**Dihydroxyacetone phosphate**

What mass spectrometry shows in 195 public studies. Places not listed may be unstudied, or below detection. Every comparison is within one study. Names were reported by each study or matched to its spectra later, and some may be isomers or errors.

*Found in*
* liver (Mus musculus)	14 studies
* infected red blood cells (Plasmodium falciparum with Homo sapiens)	8 studies
* blood plasma (Mus musculus)	7 studies
* blood plasma (Homo sapiens)	5 studies
* brain (Mus musculus)	5 studies
* gastrocnemius muscle (Mus musculus)	5 studies
* blood serum (Mus musculus)	5 studies
* heart (Mus musculus)	4 studies
* liver (Homo sapiens)	3 studies
* urine (Homo sapiens)	3 studies
* red blood cells (Homo sapiens)	3 studies
* skeletal muscle (Mus musculus)	3 studies
* kidney (Mus musculus)	3 studies
* hippocampus (Rattus norvegicus)	3 studies
* liver (Rattus norvegicus)	3 studies
* cultured cells (Saccharomyces cerevisiae)	3 studies
* skeletal muscle (Bos taurus)	2 studies
* larva (Danio rerio)	2 studies
* saliva (Homo sapiens)	2 studies
* U2OS cells (Homo sapiens)	2 studies
* left ventricle (Homo sapiens)	2 studies
* A549 cells (Homo sapiens)	2 studies
* feces (Homo sapiens)	2 studies
* HEK293 cells (Homo sapiens)	2 studies
* HEK293T cells (Homo sapiens)	2 studies
* MDA-MB-231 cells (Homo sapiens)	2 studies
* CD8+ T cells (Mus musculus)	2 studies
* quadriceps muscle (Mus musculus)	2 studies
* bone marrow-derived macrophages (Mus musculus)	2 studies
* spleen (Mus musculus)	2 studies
* urine (Mus musculus)	2 studies
* retina (Mus musculus)	2 studies
* hippocampus (Mus musculus)	2 studies
* brain (Rattus norvegicus)	2 studies
* right ventricle (Rattus norvegicus)	2 studies
* whole animal (Aphaenogaster picea)	1 study
* merozoites (Babesia divergens)	1 study
* whole animal (Caenorhabditis elegans)	1 study
* L1 larva (Caenorhabditis elegans)	1 study
* protonema (Ceratodon purpureus)	1 study
* whole larva (Danio rerio)	1 study
* embryo (Danio rerio)	1 study
* liver (Danio rerio)	1 study
* fruit (Eriobotrya japonica)	1 study
* cultured cells (Escherichia coli)	1 study
* AML cell lines (Homo sapiens)	1 study
* HL-60 cells (Homo sapiens)	1 study
* HT-29 cells (Homo sapiens)	1 study
* HepG2 cells (Homo sapiens)	1 study
* HTR-8/SVneo cells (Homo sapiens)	1 study
* fibroblasts (Homo sapiens)	1 study
* 8988T cells (Homo sapiens)	1 study
* blood platelets (Homo sapiens)	1 study
* CAR T cells (Homo sapiens)	1 study
* HK-2 cells (Homo sapiens)	1 study
* 786-O cells (Homo sapiens)	1 study
* 786-M1A cells (Homo sapiens)	1 study
* 786-M2A cells (Homo sapiens)	1 study
* HOG cells (Homo sapiens)	1 study
* brain organoids (Homo sapiens)	1 study
* monocyte-derived macrophages (Homo sapiens)	1 study
* monocyte-derived macrophages (Homo sapiens with Leishmania donovani)	1 study
* midbrain organoids (Homo sapiens)	1 study
* neutrophils (Homo sapiens)	1 study
* fallopian tube epithelial cells (Homo sapiens)	1 study
* ovarian cancer cells (Homo sapiens)	1 study
* BIN-67 cells (Homo sapiens)	1 study
* UOK262 cells (Homo sapiens)	1 study
* A549 cells (Homo sapiens with Rickettsia parkeri)	1 study
* K562 cells (Homo sapiens)	1 study
* prostate tumor xenograft (Homo sapiens with Mus musculus)	1 study
* KURAMOCHI cells (Homo sapiens)	1 study
* cortical organoids (Homo sapiens)	1 study
* JHOC-5 cells (Homo sapiens)	1 study
* skin-derived cells (Homo sapiens)	1 study
* pulmonary artery smooth muscle cells (Homo sapiens)	1 study
* lymphoblastoid cells (Homo sapiens)	1 study
* iPSC-derived cardiomyocytes (Homo sapiens)	1 study
* lung tumor (Homo sapiens)	1 study
* MIA PaCa-2 cells (Homo sapiens)	1 study
* iPSC-derived microglia (Homo sapiens)	1 study
* CAL-51 cells (Homo sapiens)	1 study
* red blood cells (Homo sapiens with Babesia divergens)	1 study
* natural killer cells (Homo sapiens)	1 study
* IMR-90 cells (Homo sapiens)	1 study
* H1299 cells (Homo sapiens)	1 study
* A-498 cells (Homo sapiens)	1 study
* UMRC-2 cells (Homo sapiens)	1 study
* UMRC-6 cells (Homo sapiens)	1 study
* clear cell renal cell carcinoma (Homo sapiens)	1 study
* kidney (Homo sapiens)	1 study
* right atrium (Homo sapiens)	1 study
* right ventricle (Homo sapiens)	1 study
* lymphoblastoid cell lines (Homo sapiens)	1 study
* neural progenitor cells (Homo sapiens)	1 study
* iPSC-derived forebrain neurons (Homo sapiens)	1 study
* SEM cells (Homo sapiens)	1 study
* NALM-6 cells (Homo sapiens)	1 study
* PC-3 cells (Homo sapiens)	1 study
* SEM cells from CNS (Homo sapiens)	1 study
* blood plasma (Macaca mulatta)	1 study
* brain (Mesocricetus auratus)	1 study
* hindbrain (Mus musculus)	1 study
* induced pluripotent stem cells (Mus musculus)	1 study
* embryonic stem cells (Mus musculus)	1 study
* RAW264.7 cells (Mus musculus)	1 study
* RAW264.7 cells (Mus musculus with murine norovirus 1)	1 study
* tumor interstitial fluid (Mus musculus)	1 study
* blood (Mus musculus)	1 study
* C2C12 myoblasts (Mus musculus)	1 study
* kidney cortex (Mus musculus)	1 study
* cecal contents (Mus musculus)	1 study
* soft tissue sarcoma (Mus musculus)	1 study
* intestinal organoids (Mus musculus)	1 study
* CD4+ T cells (Mus musculus)	1 study
* stress erythroid progenitors (Mus musculus)	1 study
* hematopoietic stem and progenitor cells (Mus musculus)	1 study
* intestinal epithelial cells (Mus musculus)	1 study
* Fh1fl/fl cells (Mus musculus)	1 study
* Fh1-/- cells (Mus musculus)	1 study
* kidney epithelial cells (Mus musculus)	1 study
* mesenchymal stem cells (Mus musculus)	1 study
* spleen B cells (Mus musculus)	1 study
* macrophages (Mus musculus)	1 study
* cortex (Mus musculus)	1 study
* dorsal vagal complex (Mus musculus)	1 study
* dorsal root ganglion (Mus musculus)	1 study
* fetal brain (Mus musculus)	1 study
* fetal heart (Mus musculus)	1 study
* fetal liver (Mus musculus)	1 study
* placenta (Mus musculus)	1 study
* HY19636 cells (Mus musculus)	1 study
* MEL cells (Mus musculus)	1 study
* erythroid progenitor cells (Mus musculus)	1 study
* cecum (Mus musculus)	1 study
* colon mucosa (Mus musculus)	1 study
* extraocular muscle (Mus musculus)	1 study
* bladder (Mus musculus)	1 study
* lung (Mus musculus)	1 study
* thymus (Mus musculus)	1 study
* tongue (Mus musculus)	1 study
* peritoneal macrophages (Mus musculus)	1 study
* peritoneal macrophages (Mus musculus with Salmonella enterica)	1 study
* Pfa1 cells (Mus musculus)	1 study
* lung tumor-derived cell lines (Mus musculus)	1 study
* brown adipose tissue (Mus musculus)	1 study
* MPNST cell lines (Mus musculus)	1 study
* 3T3-L1 cells (Mus musculus)	1 study
* small intestine (Mus musculus)	1 study
* small cell lung cancer cells (Mus musculus)	1 study
* skeletal muscle (Oryctolagus cuniculus)	1 study
* infected red blood cells (Plasmodium falciparum)	1 study
* fruit (Prunus armeniaca)	1 study
* hypothalamus (Rattus norvegicus)	1 study
* gastrocnemius muscle (Rattus norvegicus)	1 study
* heart (Rattus norvegicus)	1 study
* kidney (Rattus norvegicus)	1 study
* lung (Rattus norvegicus)	1 study
* cerebral cortex (Rattus norvegicus)	1 study
* cultured cells (Salmonella enterica subsp. enterica serovar Typhimurium)	1 study
* adult female worms (Schistosoma mansoni)	1 study
* cultured cells (Streptococcus gordonii)	1 study
* cultured cells (Streptococcus mutans)	1 study
* cultured cells (Streptococcus oralis)	1 study
* skeletal muscle (Sus scrofa)	1 study
* cultured cells (Trypanosoma brucei brucei)	1 study
* endosperm (Zea mays)	1 study
* dental plaque (microbial community with Homo sapiens)	1 study
* seawater (microbial community)	1 study
* sea ice (microbial community)	1 study
* lake water column (microbial community)	1 study

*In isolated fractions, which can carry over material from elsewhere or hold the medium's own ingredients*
* cultured cells, culture medium (Acutalibacter muris)	1 study
* cultured cells, culture medium (Akkermansia muciniphila)	1 study
* cultured cells, culture medium (Bacteroides caecimuris)	1 study
* cultured cells, culture medium (Blautia coccoides)	1 study
* cultured cells, culture medium (Clostridium innocuum)	1 study
* cultured cells, culture medium (Enterocloster clostridioformis)	1 study
* cardiac fibroblasts, culture medium (Homo sapiens)	1 study
* erythrocyte culture medium, culture medium (Homo sapiens with Babesia divergens)	1 study
* cultured cells, culture medium (Muribaculum intestinale)	1 study
* mesenchymal stem cells, cytosol (Mus musculus)	1 study
* mesenchymal stem cells, mitochondria (Mus musculus)	1 study
* culture medium (Mus musculus)	1 study

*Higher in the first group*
* human 786-M2A clear cell renal carcinoma metastatic cells cultured in Plasmax with 2.5% FBS vs human HK2 renal proximal tubule epithelial cells cultured in Plasmax with 2.5% FBS | 786-M2A ccRCC cells vs HK2 renal epithelial cells | 1.6x (n=12)
* unpaired adult female Schistosoma mansoni worms cultured in vitro | ascorbate vs no ascorbate (24 h) | 2.6x (n=5)
* bone marrow-derived macrophages from mice, cultured with L929-conditioned medium | LPS priming and ATP stimulation vs untreated | 75x (n=4)
* human iPSC-derived brain organoids | PTEN and TP53 knockout vs wild type, both 1 month old | 3.1x (n=5)
* human iPSC-derived brain organoids | PTEN, TP53, CDKN2A and CDKN2B knockout vs wild type, both 1 month old | 2.2x (n=5)
* C2C12 myoblasts expressing FOXO1-estrogen receptor fusion protein | tamoxifen (24 h, FOXO1-ER activation) vs vehicle | 4x (n=3)
* CD4+ T cells isolated from spleens of Fbxo7 LacZ mice and activated in culture with anti-CD3 and anti-CD28 | Fbxo7 LacZ/LacZ mutant vs wild type, both activated for 48 h | 2x (n=6)
* OT-I CD8+ T cells from mouse spleen and lymph nodes, activated in culture with anti-CD3 and anti-CD28 | GOT1 knockout vs wild type, activated for 24 h | 8.3x (n=3)
* trophozoite-stage Plasmodium falciparum 3D7 parasites in cultured human red blood cells | MMV000073 vs DMSO | 4.4x (n=4)
* trophozoite-stage Plasmodium falciparum 3D7 parasites in cultured human red blood cells | MMV397264 vs DMSO | 4.7x (n=4)
* trophozoite-stage Plasmodium falciparum 3D7 parasites in cultured human red blood cells | OSM-S-313 vs DMSO | 3.3x (n=4)
* culture supernatant of Acutalibacter muris grown anaerobically in modified BHI broth vs uninoculated modified BHI broth processed like culture supernatants | Acutalibacter muris culture vs uninoculated medium | quantified only in A. muris (n=4)
* culture supernatant of Akkermansia muciniphila grown anaerobically in modified BHI broth vs uninoculated modified BHI broth processed like culture supernatants | Akkermansia muciniphila culture vs uninoculated medium | quantified only in A. muciniphila (n=4)
* culture supernatant of human A+ erythrocyte cultures | Babesia divergens infection vs uninfected | 22x (n=5)
* heart tissue of mice | transverse aortic constriction vs sham surgery, both on vehicle | 14x (n=4)
* hippocampus of microwave-fixed adult mice | streptozotocin-induced type 1 diabetes vs vehicle | 3.2x (n=8)
* human HOG oligodendroglioma cells expressing IDH1 R132H vs human HOG oligodendroglioma cells expressing empty vector | IDH1 R132H vs empty vector, both with DMSO | 1.8x (n=8)
* human HTR-8/SVneo trophoblast cells | DCVC (6 h) vs untreated | 2.4x (n=5)
* human HTR-8/SVneo trophoblast cells | DCVC (12 h) vs untreated | 1.7x (n=5)
* P. falciparum 3D7-infected human erythrocyte cultures | indolmycin vs untreated, 78 h after drug administration (second cycle, 34 hpi) | 1.8x (n=3)
* P. falciparum 3D7-infected human erythrocyte cultures | indolmycin vs untreated, 88 h after drug administration (second cycle, 44 hpi) | 2.6x (n=3)
* intestinal epithelial cells from the proximal small intestine of adult Dars2 fl/fl mice | Dars2 knockout vs control, both Dars2 fl/fl mice given tamoxifen | 9.7x (n=8)
* mouse intestinal organoids cultured in IntestiCult medium | 10 mM fructose (24 h) vs control | 8.3x (n=3)
* human K562 cells | inosine vs vehicle, in 100 nM folic acid | 1.8x (n=3)
* kidney cortex of adult male C57BL/6 mice | TRACK transgenic vs wild type, both on regular chow | 4.8x (n=4)
* liver of adult male C57BL/6J mice fasted 16 h and then fed a liquid diet | streptozotocin-induced diabetes vs non-diabetic, both on normal control diet | 3x (n=8)
* liver of male ZDF rats | 17 weeks (vehicle, 6 weeks) vs 11 weeks baseline | 1.8x (n=8)
* liver of male wild-type C57BL/6N mice | TCDD (30 µg/kg) vs vehicle in wild-type mice | 5.9x (n=5)
* liver of male Pkm DRE-deletion (PkmΔDRE) mice | TCDD (30 µg/kg) vs vehicle in PkmΔDRE mice | 7.1x (n=5)
* mouse erythroleukemia (MEL) cells | inosine vs vehicle, both in 2,000 nM folic acid | 2.1x (n=3)
* mouse erythroleukemia (MEL) cells | inosine vs vehicle, both in 100 nM folic acid | 2.3x (n=3)
* mouse erythroleukemia (MEL) cells | GF109203X vs vehicle, both at 100 nM folic acid | 2.2x (n=4)
* primary NK cells isolated from mouse spleen | 3 days IL-2/IL-15 culture vs freshly isolated | quantified only in IL-2/15 3 days (n=3)
* right ventricular free wall of adult male rats | SC144 vs vehicle, both in monocrotaline rats | 2.3x (n=10)
* human SEM leukemia cells | BCS vs vehicle | 3.3x (n=3)
* small intestine of adult mice | cysteine-rich diet vs purified control diet | 2.1x (n=7)
* human U2OS osteosarcoma cells | etoposide (3 h, no release) vs untreated | 1.9x (n=3)

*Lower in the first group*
* mouse 3T3-L1 cells | day 7 of differentiation vs day 0, control siRNA | 3.6x (n=3)
* human BIN-67 ovarian cancer cells | glucose deprivation (24 h) vs untreated | 61x (n=4)
* blood plasma of Malian individuals infected with Plasmodium falciparum | febrile malaria in transmission season vs asymptomatic infection at end of dry season | 4.7x (n=12)
* Salmonella Typhimurium ATCC 14028 cells grown in Luria-Bertani medium | LPM virulence-inducing medium (4 h) vs LB rich medium | 4.5x (n=3)
* Salmonella Typhimurium ATCC 14028 cells grown in Luria-Bertani medium | LPM virulence-inducing medium (20 h) vs LB rich medium | 8x (n=3)
* cultured bloodstream-form Trypanosoma brucei brucei strain 427 cells | MIPS15 (1 µM, 5 h) vs DMSO | 1.7x (n=4)
* Staphylococcus aureus UAMS-1 cells grown in TSB with 14 mM glucose | codY mutant vs wild type, 6 h | 2.5x (n=3)
* met6 knockout Saccharomyces cerevisiae CEN.PK cells | 2 h methionine removal vs 0 h (methionine-supplemented) | 1.9x (n=3)
* met6 knockout Saccharomyces cerevisiae CEN.PK cells | 4 h methionine removal vs 0 h (methionine-supplemented) | 2.7x (n=3)
* met6 knockout Saccharomyces cerevisiae CEN.PK cells | 15 h methionine removal vs 0 h (methionine-supplemented) | 6x (n=3)
* SAM1 SAM2 double-knockout Saccharomyces cerevisiae cells (CEN.PK) | 15 h after SAM withdrawal vs 0 h | 2.5x (n=3)
* Tumor Interstitial Fluid Medium (TIFM) for culturing mouse pancreatic ductal adenocarcinoma cells | spent medium after 24 h with cells vs unspent medium, in TIFM | 2.9x (n=6)
* gastrocnemius muscle of male C57BL/6J mice | aged (28 months) vs young (8 weeks) | 1.8x (n=5)
* gastrocnemius muscle of 11-week-old male C57BL/6J mice | 7 days hindlimb immobilization vs control | 2.1x (n=4)
* gastrocnemius muscle of 11-week-old male C57BL/6J mice | FoxO1 transgenic vs wild type | 1.7x (n=4)
* hearts of 5-6-month-old C57BL/6 mice vs hearts of 26-month-old C57BL/6 mice | young (5-6 months) vs old (26 months), both untreated | 1.7x (n=10)
* human HEK293T cells | UQCRC1 knockout vs wild type | 6.9x (n=6)
* human HEK293T cells with reconstituted ChREBP-MLX | GPD1 overexpression vs GFP | 1.8x (n=3)
* human HOG oligodendroglioma cells expressing IDH1 R132H | BAY 2402234 vs DMSO, in IDH1 R132H cells | 1.7x (n=8)
* HY19636 mouse pancreatic ductal adenocarcinoma cells | DRP-104 vs untreated | 4x (n=3)
* magnetically purified Plasmodium falciparum 3D7 trophozoite-infected human red blood cells vs uninfected human red blood cells | P. falciparum-infected vs uninfected red blood cells, both untreated | 18x (n=3, technical repeats)
* MACS-purified trophozoite-stage Plasmodium falciparum 3D7-infected human red blood cells | MMV030084 (10x IC50, 2.5 h) vs untreated | 1.8x (n=3)
* human K562 cells | 100 nM folic acid vs 2000 nM folic acid | 2x (n=3)
* human K562 cells | SHIN1 (1.25 uM, 48 h) vs vehicle, both in 2000 nM folic acid | 5x (n=3)
* human K562 cells | 100 nM folic acid for 4 days vs 2,000 nM folic acid | 3x (n=4)
* human K562 cells | 100 nM vs 2000 nM folic acid for 6 days, both with vehicle | 1.9x (n=4)
* human K562 cells | GF109203X (5 µM, 6 days) vs vehicle, both in 2000 nM folic acid | 1.8x (n=4)
* liver of adult male and female C57BL/6J mice | high-fat diet with 1.5% BHA vs high-fat diet alone | 2.4x (n=14)
* mouse erythroleukemia (MEL) cells | 100 nM folic acid vs 2000 nM folic acid, both with vehicle | 2x (n=3)
* mouse erythroleukemia (MEL) cells in culture | 100 nM folic acid for 6 days vs 2,000 nM folic acid | 1.8x (n=3)
* mouse erythroleukemia (MEL) cells in culture | 100 nM folic acid for 8 days vs 2,000 nM folic acid | 2.5x (n=3)
* mouse erythroleukemia (MEL) cells | 100 nM vs 2000 nM folic acid, both with vehicle | 3.4x (n=4)
* human MiaPaCa-2 pancreatic cancer cells | adaptation to 25 uM cystine for 4 weeks vs control | 1.7x (n=3)
* human monocyte-derived macrophages differentiated with M-CSF | Leishmania donovani infection (36 h) vs uninfected | 5.5x (n=5)
* human A+ erythrocyte cultures (pellets) | Babesia divergens infection vs uninfected | 5.6x (n=4)
* small cell lung cancer cells derived from Rb1/Trp53 floxed (RP) mouse tumours | ASCL1-high neuroendocrine floaters vs ASCL1-low non-neuroendocrine stickers | 9x (n=10)
* urine of patients with lung cancer | last week before death vs more than 12 weeks before death | 2.7x (n=26)
* urine of patients with lung cancer | 2 weeks before death vs more than 12 weeks before death | 2.4x (n=18)

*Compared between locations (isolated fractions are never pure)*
* Homo sapiens | CNS vs spleen, on copper replete diet | 2.4x higher (n=6)
* Mus musculus | tumor interstitial fluid vs plasma | 4.6x higher (n=14)